Chlamydomonas reinhardtii CHLRE_16g668350v5 (Uncharacterized protein)

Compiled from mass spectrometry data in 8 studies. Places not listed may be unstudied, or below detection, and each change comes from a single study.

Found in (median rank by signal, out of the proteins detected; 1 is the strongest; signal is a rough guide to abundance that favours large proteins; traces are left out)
- cultured cells [#1600 of 3600 (7 studies, 1100 to 3400)]

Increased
- high light for 24 h vs normal light — Chlamydomonas reinhardtii cells grown photoautotrophically in TP medium (strains CC-124, CC-125 and CC-4375 IFT46::YFP) — 1.5-fold (n=12)
- very low CO2 (24 h) vs high CO2, in wild type — Chlamydomonas reinhardtii CC-4349 cells grown photoautotrophically — 2.6-fold (n=6)
- very low CO2 (24 h) vs high CO2, in CP12 deletion mutant — Chlamydomonas reinhardtii CC-4349 cells grown photoautotrophically — 2.2-fold (n=6)

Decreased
- stt7 knockout vs wild type — Chlamydomonas reinhardtii cells — 2.8-fold (n=4)